# Ixodes ricinus putative gmp synthase (V5I554)

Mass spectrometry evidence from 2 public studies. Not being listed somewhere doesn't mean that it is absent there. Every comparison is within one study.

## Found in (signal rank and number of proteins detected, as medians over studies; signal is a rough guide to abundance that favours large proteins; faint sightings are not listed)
- midgut  rank 200 of 930 (2 studies, 73 to 330)

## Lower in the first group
- 4 days after detachment vs unfed [midgut of adult female Ixodes ricinus ticks]: 2x (n=3)
- 6 days after detachment vs unfed [midgut of adult female Ixodes ricinus ticks]: 2.1x (n=3)